# Proteins in whole human Flp-In T-REx 293 (HEK293) cells (rows 1–366 of 7697)

Whole-cell lysates of unmodified human Flp-In T-REx 293 cells, a HEK293 derivative, were digested and analysed by label-free data-independent mass spectrometry. These cells serve as the wild-type reference for a study of the mitochondrial TIM23 import translocase.

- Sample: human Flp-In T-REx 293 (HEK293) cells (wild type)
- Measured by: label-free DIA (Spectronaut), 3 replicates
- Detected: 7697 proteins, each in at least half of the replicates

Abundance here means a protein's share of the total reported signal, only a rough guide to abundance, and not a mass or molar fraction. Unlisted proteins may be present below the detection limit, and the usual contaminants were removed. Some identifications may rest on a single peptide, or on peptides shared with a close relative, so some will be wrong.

1. H4C1 Histone H4	40000 ppm
2. H3C1/H3-3A/H3-4/… Histone H3.1	18000 ppm
3. HSPA1A/HSPA1B Heat shock 70 kDa protein 1A	16000 ppm
4. EEF1A1 Elongation factor 1-alpha 1	14000 ppm
5. TUBA1A Tubulin alpha-1A chain	13000 ppm
6. H1-2 Histone H1.2	11000 ppm
7. GAPDH Glyceraldehyde-3-phosphate dehydrogenase	8600 ppm
8. H1-5 Histone H1.5	8600 ppm
9. RPS27A Ubiquitin-ribosomal protein eS31 fusion protein	7900 ppm
10. HSPA8 Heat shock cognate 71 kDa protein	7600 ppm
11. H2BC12/H2BC12L/H2BC5/… Histone H2B type 1-K	7200 ppm
12. ACTB Actin, cytoplasmic 1	7000 ppm
13. TUBB4B Tubulin beta-4B chain	6900 ppm
14. HSP90AB1 Heat shock protein HSP 90-beta	6600 ppm
15. H2AC11/H2AC7/H2AC20/… Histone H2A type 1	6400 ppm
16. CKB Creatine kinase B-type	5900 ppm
17. PPIA Peptidyl-prolyl cis-trans isomerase A	5900 ppm
18. HSP90AA1 Heat shock protein HSP 90-alpha	5300 ppm
19. PKM Pyruvate kinase PKM	5100 ppm
20. LDHA L-lactate dehydrogenase A chain	5000 ppm
21. EEF2 Elongation factor 2	4700 ppm
22. HNRNPA2B1 Heterogeneous nuclear ribonucleoproteins A2/B1	4600 ppm
23. RPS28 Small ribosomal subunit protein eS28	4500 ppm
24. LDHB L-lactate dehydrogenase B chain	4200 ppm
25. ENO2 Gamma-enolase	4200 ppm
26. ENO1 Alpha-enolase	3900 ppm
27. PRDX1 Peroxiredoxin-1	3900 ppm
28. RPS18 Small ribosomal subunit protein uS13	3500 ppm
29. RACK1 Small ribosomal subunit protein RACK1	3400 ppm
30. EIF4A1 Eukaryotic initiation factor 4A-I	3400 ppm
31. RPS8 Small ribosomal subunit protein eS8	3000 ppm
32. HNRNPC Heterogeneous nuclear ribonucleoproteins C1/C2	3000 ppm
33. HNRNPK Heterogeneous nuclear ribonucleoprotein K	2900 ppm
34. ALDOA Fructose-bisphosphate aldolase A	2900 ppm
35. RAN GTP-binding nuclear protein Ran	2900 ppm
36. HNRNPA1 Heterogeneous nuclear ribonucleoprotein A1	2900 ppm
37. RPS9 Small ribosomal subunit protein uS4	2800 ppm
38. HNRNPU Heterogeneous nuclear ribonucleoprotein U	2800 ppm
39. EEF1G Elongation factor 1-gamma	2700 ppm
40. PFN1 Profilin-1	2700 ppm
41. TUBB Tubulin beta chain	2700 ppm
42. HSPD1 60 kDa heat shock protein, mitochondrial	2700 ppm
43. RPL22 Large ribosomal subunit protein eL22	2500 ppm
44. RPL4 Large ribosomal subunit protein uL4	2500 ppm
45. TPI1 Triosephosphate isomerase	2400 ppm
46. CCT8 T-complex protein 1 subunit theta	2400 ppm
47. RPS3 Small ribosomal subunit protein uS3	2400 ppm
48. RPS6 Small ribosomal subunit protein eS6	2400 ppm
49. NCL Nucleolin	2300 ppm
50. MDH2 Malate dehydrogenase, mitochondrial	2300 ppm
51. PCBP2 Poly(rC)-binding protein 2	2300 ppm
52. RPL7 Large ribosomal subunit protein uL30	2200 ppm
53. HSP90B1 Endoplasmin	2200 ppm
54. PTGES3 Prostaglandin E synthase 3	2200 ppm
55. RPL18 Large ribosomal subunit protein eL18	2100 ppm
56. TUBB2B Tubulin beta-2B chain	2100 ppm
57. H2BC20P/H2BC19P Putative histone H2B type 2-C	2100 ppm
58. RPS14 Small ribosomal subunit protein uS11	2100 ppm
59. NPM1 Nucleophosmin	2100 ppm
60. RPS25 Small ribosomal subunit protein eS25	2000 ppm
61. PRDX3 Thioredoxin-dependent peroxide reductase, mitochondrial	2000 ppm
62. RPS12 Small ribosomal subunit protein eS12	2000 ppm
63. RPL31 Large ribosomal subunit protein eL31	1900 ppm
64. CCT4 T-complex protein 1 subunit delta	1900 ppm
65. YWHAE 14-3-3 protein epsilon	1900 ppm
66. RPL27A Large ribosomal subunit protein uL15	1900 ppm
67. HNRNPM Heterogeneous nuclear ribonucleoprotein M	1900 ppm
68. RPL8 Large ribosomal subunit protein uL2	1900 ppm
69. RPS7 Small ribosomal subunit protein eS7	1900 ppm
70. RPS4X Small ribosomal subunit protein eS4, X isoform	1800 ppm
71. VIM Vimentin	1800 ppm
72. HSPA9 Stress-70 protein, mitochondrial	1800 ppm
73. SLC25A5 ADP/ATP translocase 2	1800 ppm
74. NME2 Nucleoside diphosphate kinase B	1800 ppm
75. RPL30 Large ribosomal subunit protein eL30	1800 ppm
76. RPS3A Small ribosomal subunit protein eS1	1800 ppm
77. RPS16 Small ribosomal subunit protein uS9	1800 ppm
78. ANP32A Acidic leucine-rich nuclear phosphoprotein 32 family member A	1700 ppm
79. SET Protein SET	1700 ppm
80. PRDX6 Peroxiredoxin-6	1700 ppm
81. DDX39A ATP-dependent RNA helicase DDX39A	1700 ppm
82. PRDX2 Peroxiredoxin-2	1700 ppm
83. RPL36 Large ribosomal subunit protein eL36	1700 ppm
84. HNRNPH1 Heterogeneous nuclear ribonucleoprotein H	1600 ppm
85. PEBP1 Phosphatidylethanolamine-binding protein 1	1600 ppm
86. RPL12 Large ribosomal subunit protein uL11	1600 ppm
87. DDX17 Probable ATP-dependent RNA helicase DDX17	1600 ppm
88. ATP5F1B ATP synthase F(1) complex subunit beta, mitochondrial	1600 ppm
89. TUBA4A Tubulin alpha-4A chain	1600 ppm
90. RPS2 Small ribosomal subunit protein uS5	1500 ppm
91. CALR Calreticulin	1500 ppm
92. NONO Non-POU domain-containing octamer-binding protein	1500 ppm
93. RPS21 Small ribosomal subunit protein eS21	1500 ppm
94. SOD1 Superoxide dismutase [Cu-Zn]	1500 ppm
95. RPS23 Small ribosomal subunit protein uS12	1500 ppm
96. RPL7A Large ribosomal subunit protein eL8	1400 ppm
97. FASN Fatty acid synthase	1400 ppm
98. PHGDH D-3-phosphoglycerate dehydrogenase	1400 ppm
99. PGK1 Phosphoglycerate kinase 1	1400 ppm
100. ARF1 ADP-ribosylation factor 1	1400 ppm
101. CANX Calnexin	1400 ppm
102. RPL24 Large ribosomal subunit protein eL24	1400 ppm
103. XRCC6 X-ray repair cross-complementing protein 6	1400 ppm
104. RPL10 Large ribosomal subunit protein uL16	1300 ppm
105. RPS11 Small ribosomal subunit protein uS17	1300 ppm
106. PCNA Proliferating cell nuclear antigen	1300 ppm
107. DHX9 ATP-dependent RNA helicase A	1300 ppm
108. APRT Adenine phosphoribosyltransferase	1300 ppm
109. RPL23 Large ribosomal subunit protein uL14	1300 ppm
110. RPL27 Large ribosomal subunit protein eL27	1300 ppm
111. RPL6 Large ribosomal subunit protein eL6	1300 ppm
112. FKBP4 Peptidyl-prolyl cis-trans isomerase FKBP4	1300 ppm
113. ILF3 Interleukin enhancer-binding factor 3	1300 ppm
114. PABPC1 Polyadenylate-binding protein 1	1300 ppm
115. TKT Transketolase	1300 ppm
116. HNRNPD Heterogeneous nuclear ribonucleoprotein D0	1300 ppm
117. RPS15A Small ribosomal subunit protein uS8	1300 ppm
118. RPL13A Large ribosomal subunit protein uL13	1200 ppm
119. RPS19 Small ribosomal subunit protein eS19	1200 ppm
120. RPL35A Large ribosomal subunit protein eL33	1200 ppm
121. PTBP1 Polypyrimidine tract-binding protein 1	1200 ppm
122. DDX21 Nucleolar RNA helicase 2	1200 ppm
123. RPLP0 Large ribosomal subunit protein uL10	1200 ppm
124. CCT3 T-complex protein 1 subunit gamma	1200 ppm
125. ANXA5 Annexin A5	1200 ppm
126. SRSF1 Serine/arginine-rich splicing factor 1	1200 ppm
127. RPS20 Small ribosomal subunit protein uS10	1200 ppm
128. AHCY Adenosylhomocysteinase	1200 ppm
129. SYNCRIP Heterogeneous nuclear ribonucleoprotein Q	1200 ppm
130. RPS13 Small ribosomal subunit protein uS15	1200 ppm
131. ACTBL2 Beta-actin-like protein 2	1200 ppm
132. RPSA Small ribosomal subunit protein uS2	1200 ppm
133. MIF Macrophage migration inhibitory factor	1200 ppm
134. PARP1 Poly [ADP-ribose] polymerase 1	1200 ppm
135. RPL3 Large ribosomal subunit protein uL3	1200 ppm
136. CCT2 T-complex protein 1 subunit beta	1200 ppm
137. PDIA3 Protein disulfide-isomerase A3	1200 ppm
138. EIF5A Eukaryotic translation initiation factor 5A-1	1200 ppm
139. RPS5 Small ribosomal subunit protein uS7	1200 ppm
140. PA2G4 Proliferation-associated protein 2G4	1100 ppm
141. TARS1 Threonine--tRNA ligase 1, cytoplasmic	1100 ppm
142. SNRPB Small nuclear ribonucleoprotein-associated proteins B and B'	1100 ppm
143. POTEJ POTE ankyrin domain family member J	1100 ppm
144. DDX5 Probable ATP-dependent RNA helicase DDX5	1100 ppm
145. PPA1 Inorganic pyrophosphatase	1100 ppm
146. P4HB Protein disulfide-isomerase	1100 ppm
147. VDAC1 Non-selective voltage-gated ion channel VDAC1	1100 ppm
148. CCT6A T-complex protein 1 subunit zeta	1100 ppm
149. PGD 6-phosphogluconate dehydrogenase, decarboxylating	1100 ppm
150. RPL26 Large ribosomal subunit protein uL24	1100 ppm
151. YWHAZ 14-3-3 protein zeta/delta	1100 ppm
152. MACROH2A1 Core histone macro-H2A.1	1100 ppm
153. SRSF3 Serine/arginine-rich splicing factor 3	1100 ppm
154. CLTC Clathrin heavy chain 1	1100 ppm
155. ACLY ATP-citrate synthase	1100 ppm
156. OAT Ornithine aminotransferase, mitochondrial	1100 ppm
157. SLC1A5 Neutral amino acid transporter B(0)	1100 ppm
158. MDH1 Malate dehydrogenase, cytoplasmic	1100 ppm
159. PDIA6 Protein disulfide-isomerase A6	1100 ppm
160. HSPE1 10 kDa heat shock protein, mitochondrial	1000 ppm
161. H2AZ1/H2AZ2 Histone H2A.Z	1000 ppm
162. PHB2 Prohibitin-2	1000 ppm
163. CS Citrate synthase, mitochondrial	1000 ppm
164. GOT2 Aspartate aminotransferase, mitochondrial	1000 ppm
165. RANBP1 Ran-specific GTPase-activating protein	1000 ppm
166. PRMT1 Protein arginine N-methyltransferase 1	990 ppm
167. RPS26 Small ribosomal subunit protein eS26	980 ppm
168. PSMA4 Proteasome subunit alpha type-4	980 ppm
169. PAICS Bifunctional phosphoribosylaminoimidazole carboxylase/phosphoribosylaminoimidazole succinocarboxamide synthetase	980 ppm
170. SERBP1 SERPINE1 mRNA-binding protein 1	980 ppm
171. SUB1 Activated RNA polymerase II transcriptional coactivator p15	970 ppm
172. ACTN4 Alpha-actinin-4	960 ppm
173. SFPQ Splicing factor, proline- and glutamine-rich	950 ppm
174. ATP5F1A ATP synthase F(1) complex subunit alpha, mitochondrial	950 ppm
175. SNRPD3 Small nuclear ribonucleoprotein Sm D3	940 ppm
176. TUFM Elongation factor Tu, mitochondrial	930 ppm
177. RPS10 Small ribosomal subunit protein eS10	930 ppm
178. PPIB Peptidyl-prolyl cis-trans isomerase B	930 ppm
179. ILF2 Interleukin enhancer-binding factor 2	930 ppm
180. VDAC2 Non-selective voltage-gated ion channel VDAC2	910 ppm
181. TAF15 TATA-binding protein-associated factor 2N	900 ppm
182. SRSF2 Serine/arginine-rich splicing factor 2	900 ppm
183. CSE1L Exportin-2	900 ppm
184. VCP Transitional endoplasmic reticulum ATPase	900 ppm
185. STIP1 Stress-induced-phosphoprotein 1	900 ppm
186. RCC2 Protein RCC2	890 ppm
187. YWHAB 14-3-3 protein beta/alpha	880 ppm
188. RPL5 Large ribosomal subunit protein uL18	870 ppm
189. HSPA4 Heat shock 70 kDa protein 4	850 ppm
190. RPL35 Large ribosomal subunit protein uL29	850 ppm
191. RPL23A Large ribosomal subunit protein uL23	850 ppm
192. MYBBP1A Myb-binding protein 1A	850 ppm
193. SLC25A3 Solute carrier family 25 member 3	840 ppm
194. GPI Glucose-6-phosphate isomerase	840 ppm
195. HINT1 Adenosine 5'-monophosphoramidase HINT1	830 ppm
196. CCT7 T-complex protein 1 subunit eta	830 ppm
197. RPL18A Large ribosomal subunit protein eL20	830 ppm
198. GSTO1 Glutathione S-transferase omega-1	820 ppm
199. HNRNPL Heterogeneous nuclear ribonucleoprotein L	820 ppm
200. SRSF7 Serine/arginine-rich splicing factor 7	820 ppm
201. DDX3X ATP-dependent RNA helicase DDX3X	820 ppm
202. RDX Radixin	810 ppm
203. EEF1B2 Elongation factor 1-beta	800 ppm
204. UCHL1 Ubiquitin carboxyl-terminal hydrolase isozyme L1	800 ppm
205. RPN1 Dolichyl-diphosphooligosaccharide--protein glycosyltransferase subunit 1	800 ppm
206. UBA1 Ubiquitin-like modifier-activating enzyme 1	800 ppm
207. RBBP4 Histone-binding protein RBBP4	790 ppm
208. GLO1 Lactoylglutathione lyase	790 ppm
209. ETF1 Eukaryotic peptide chain release factor subunit 1	790 ppm
210. CFL1 Cofilin-1	780 ppm
211. IMPDH2 Inosine-5'-monophosphate dehydrogenase 2	780 ppm
212. SRM Spermidine synthase	780 ppm
213. TXN Thioredoxin	780 ppm
214. SUPT16H FACT complex subunit SPT16	780 ppm
215. CTPS1 CTP synthase 1	780 ppm
216. RPL10A Large ribosomal subunit protein uL1	780 ppm
217. HSPA5 Endoplasmic reticulum chaperone BiP	770 ppm
218. RPL13 Large ribosomal subunit protein eL13	770 ppm
219. GDI2 Rab GDP dissociation inhibitor beta	770 ppm
220. EIF3B Eukaryotic translation initiation factor 3 subunit B	770 ppm
221. PGAM1 Phosphoglycerate mutase 1	770 ppm
222. HSPH1 Heat shock protein 105 kDa	770 ppm
223. ELAVL1 ELAV-like protein 1	760 ppm
224. ARHGDIA Rho GDP-dissociation inhibitor 1	760 ppm
225. RPL14 Large ribosomal subunit protein eL14	750 ppm
226. FKBP1A Peptidyl-prolyl cis-trans isomerase FKBP1A	750 ppm
227. HNRNPF Heterogeneous nuclear ribonucleoprotein F	750 ppm
228. PLS3 Plastin-3	740 ppm
229. RPL34 Large ribosomal subunit protein eL34	740 ppm
230. PRKDC DNA-dependent protein kinase catalytic subunit	740 ppm
231. PNP Purine nucleoside phosphorylase	740 ppm
232. RPL11 Large ribosomal subunit protein uL5	730 ppm
233. SSRP1 FACT complex subunit SSRP1	730 ppm
234. HNRNPAB Heterogeneous nuclear ribonucleoprotein A/B	720 ppm
235. KPNA2 Importin subunit alpha-1	710 ppm
236. STMN1 Stathmin	710 ppm
237. PPP1CA Serine/threonine-protein phosphatase PP1-alpha catalytic subunit	710 ppm
238. CLIC1 Chloride intracellular channel protein 1	710 ppm
239. DARS1 Aspartate--tRNA ligase, cytoplasmic	700 ppm
240. DDX39B Spliceosome RNA helicase DDX39B	700 ppm
241. MATR3 Matrin-3	700 ppm
242. TCP1 T-complex protein 1 subunit alpha	700 ppm
243. SHMT2 Serine hydroxymethyltransferase, mitochondrial	680 ppm
244. PPP2CB Serine/threonine-protein phosphatase 2A catalytic subunit beta isoform	680 ppm
245. FUS RNA-binding protein FUS	680 ppm
246. PSAT1 Phosphoserine aminotransferase	680 ppm
247. HNRNPA3 Heterogeneous nuclear ribonucleoprotein A3	680 ppm
248. XRCC5 X-ray repair cross-complementing protein 5	680 ppm
249. HACD3 Very-long-chain (3R)-3-hydroxyacyl-CoA dehydratase 3	680 ppm
250. RPL36AL Ribosomal protein eL42-like	680 ppm
251. LTA4H Leukotriene A-4 hydrolase	680 ppm
252. U2AF2 Splicing factor U2AF 65 kDa subunit	680 ppm
253. SF3B3 Splicing factor 3B subunit 3	670 ppm
254. KHSRP Far upstream element-binding protein 2	670 ppm
255. ASNS Asparagine synthetase [glutamine-hydrolyzing]	670 ppm
256. CFL2 Cofilin-2	670 ppm
257. KPNB1 Importin subunit beta-1	670 ppm
258. SNRPGP15/SNRPG Putative small nuclear ribonucleoprotein G-like protein 15	660 ppm
259. RPS17 Small ribosomal subunit protein eS17	660 ppm
260. CDK1 Cyclin-dependent kinase 1	650 ppm
261. RAB11B Ras-related protein Rab-11B	650 ppm
262. TALDO1 Transaldolase	650 ppm
263. HPRT1 Hypoxanthine-guanine phosphoribosyltransferase	640 ppm
264. PRPF8 Pre-mRNA-processing-splicing factor 8	640 ppm
265. EIF3C Eukaryotic translation initiation factor 3 subunit C	630 ppm
266. PSMA1 Proteasome subunit alpha type-1	630 ppm
267. PRPS1 Ribose-phosphate pyrophosphokinase 1	630 ppm
268. GANAB Neutral alpha-glucosidase AB	630 ppm
269. ACOT7 Cytosolic acyl coenzyme A thioester hydrolase	630 ppm
270. RPL9 Large ribosomal subunit protein uL6	630 ppm
271. SNRPD2 Small nuclear ribonucleoprotein Sm D2	630 ppm
272. BUB3 Mitotic checkpoint protein BUB3	630 ppm
273. CAD Multifunctional protein CAD	630 ppm
274. DEK Protein DEK	620 ppm
275. RUVBL1 RuvB-like 1	620 ppm
276. PARK7 Parkinson disease protein 7	620 ppm
277. RPS27L Ribosomal protein eS27-like	620 ppm
278. ATP1A1 Sodium/potassium-transporting ATPase subunit alpha-1	620 ppm
279. NACA Nascent polypeptide-associated complex subunit alpha, muscle-specific form	620 ppm
280. CAND1 Cullin-associated NEDD8-dissociated protein 1	610 ppm
281. DDX6 Probable ATP-dependent RNA helicase DDX6	610 ppm
282. RSL1D1 Ribosomal L1 domain-containing protein 1	610 ppm
283. NUDC Nuclear migration protein nudC	610 ppm
284. TARS3 Threonine--tRNA ligase 2, cytoplasmic	600 ppm
285. C1QBP Complement component 1 Q subcomponent-binding protein, mitochondrial	590 ppm
286. MTHFD1 C-1-tetrahydrofolate synthase, cytoplasmic	590 ppm
287. ISYNA1 Inositol-3-phosphate synthase 1	590 ppm
288. UBE2N Ubiquitin-conjugating enzyme E2 N	590 ppm
289. TRAP1 Heat shock protein 75 kDa, mitochondrial	590 ppm
290. PCBP1 Poly(rC)-binding protein 1	590 ppm
291. TRIM28 Transcription intermediary factor 1-beta	580 ppm
292. MCM2 DNA replication licensing factor MCM2	580 ppm
293. CACYBP Calcyclin-binding protein	580 ppm
294. LARS1 Leucine--tRNA ligase, cytoplasmic	580 ppm
295. FLNA Filamin-A	580 ppm
296. ATP5F1C ATP synthase F(1) complex subunit gamma, mitochondrial	580 ppm
297. CNBP CCHC-type zinc finger nucleic acid binding protein	570 ppm
298. RPL28 Large ribosomal subunit protein eL28	570 ppm
299. RPL15 Large ribosomal subunit protein eL15	560 ppm
300. ESD S-formylglutathione hydrolase	560 ppm
301. MAGOHB Protein mago nashi homolog 2	560 ppm
302. DHX15 ATP-dependent RNA helicase DHX15	560 ppm
303. RARS1 Arginine--tRNA ligase, cytoplasmic	560 ppm
304. EFTUD2 116 kDa U5 small nuclear ribonucleoprotein component	560 ppm
305. NASP Nuclear autoantigenic sperm protein	560 ppm
306. PFKP ATP-dependent 6-phosphofructokinase, platelet type	550 ppm
307. AHSA1 Activator of 90 kDa heat shock protein ATPase homolog 1	550 ppm
308. WDR77 Methylosome protein WDR77	550 ppm
309. EIF3A Eukaryotic translation initiation factor 3 subunit A	540 ppm
310. PSMB1 Proteasome subunit beta type-1	540 ppm
311. VDAC3 Non-selective voltage-gated ion channel VDAC3	540 ppm
312. ALDH18A1 Delta-1-pyrroline-5-carboxylate synthase	540 ppm
313. CCT5 T-complex protein 1 subunit epsilon	530 ppm
314. SNRPA1 U2 small nuclear ribonucleoprotein A'	530 ppm
315. RHOA Transforming protein RhoA	530 ppm
316. TAGLN2 Transgelin-2	530 ppm
317. DDB1 DNA damage-binding protein 1	520 ppm
318. DDOST Dolichyl-diphosphooligosaccharide--protein glycosyltransferase 48 kDa subunit	520 ppm
319. SND1 Staphylococcal nuclease domain-containing protein 1	520 ppm
320. PSMB2 Proteasome subunit beta type-2	520 ppm
321. DDT D-dopachrome decarboxylase	520 ppm
322. RPL32 Large ribosomal subunit protein eL32	520 ppm
323. EIF4G1 Eukaryotic translation initiation factor 4 gamma 1	520 ppm
324. TOP2A DNA topoisomerase 2-alpha	520 ppm
325. SNRNP200 U5 small nuclear ribonucleoprotein 200 kDa helicase	520 ppm
326. SSB Lupus La protein	510 ppm
327. KRT8 Keratin, type II cytoskeletal 8	510 ppm
328. MYL12B/MYL12A Myosin regulatory light chain 12B	510 ppm
329. SLC25A11 Mitochondrial 2-oxoglutarate/malate carrier protein	510 ppm
330. ANP32B Acidic leucine-rich nuclear phosphoprotein 32 family member B	500 ppm
331. RBM39 RNA-binding protein 39	500 ppm
332. MCM5 DNA replication licensing factor MCM5	500 ppm
333. U2AF1 Splicing factor U2AF 35 kDa subunit	500 ppm
334. EIF4A3 Eukaryotic initiation factor 4A-III	500 ppm
335. MCM3 DNA replication licensing factor MCM3	490 ppm
336. MYH9 Myosin-9	490 ppm
337. GART Trifunctional purine biosynthetic protein adenosine-3	490 ppm
338. FBL rRNA 2'-O-methyltransferase fibrillarin	490 ppm
339. BLMH Bleomycin hydrolase	490 ppm
340. EIF3G Eukaryotic translation initiation factor 3 subunit G	490 ppm
341. ATP2A2 Sarcoplasmic/endoplasmic reticulum calcium ATPase 2	490 ppm
342. DIRAS1 GTP-binding protein Di-Ras1	490 ppm
343. MAT2A S-adenosylmethionine synthase isoform type-2	490 ppm
344. ATP1B3 Sodium/potassium-transporting ATPase subunit beta-3	480 ppm
345. HMGCS1 Hydroxymethylglutaryl-CoA synthase, cytoplasmic	480 ppm
346. TXNDC5 Thioredoxin domain-containing protein 5	480 ppm
347. ARCN1 Coatomer subunit delta	480 ppm
348. HNRNPR Heterogeneous nuclear ribonucleoprotein R	480 ppm
349. PSMA7 Proteasome subunit alpha type-7	480 ppm
350. HSPBP1 Hsp70-binding protein 1	470 ppm
351. HMGB1 High mobility group protein B1	470 ppm
352. DDX1 ATP-dependent RNA helicase DDX1	470 ppm
353. SLC25A4 ADP/ATP translocase 1	470 ppm
354. RAB7A Ras-related protein Rab-7a	470 ppm
355. UBA2 SUMO-activating enzyme subunit 2	470 ppm
356. CBR1 Carbonyl reductase [NADPH] 1	470 ppm
357. COPA Coatomer subunit alpha	470 ppm
358. DYNC1H1 Cytoplasmic dynein 1 heavy chain 1	470 ppm
359. QARS1 Glutamine--tRNA ligase	460 ppm
360. RAP1B Ras-related protein Rap-1b	460 ppm
361. EIF3L Eukaryotic translation initiation factor 3 subunit L	460 ppm
362. SRSF6 Serine/arginine-rich splicing factor 6	460 ppm
363. LBR Delta(14)-sterol reductase LBR	460 ppm
364. SF3B1 Splicing factor 3B subunit 1	460 ppm
365. EWSR1 RNA-binding protein EWS	460 ppm
366. COG4 Conserved oligomeric Golgi complex subunit 4	460 ppm

Histones, translation elongation factors, tubulins, chaperones, ribosomal proteins and glycolytic enzymes dominate the top of the list, as expected for a proliferating cell line. Creatine kinase B and gamma-enolase (ENO2) are prominent, in line with the partly neuronal character of HEK293 cells.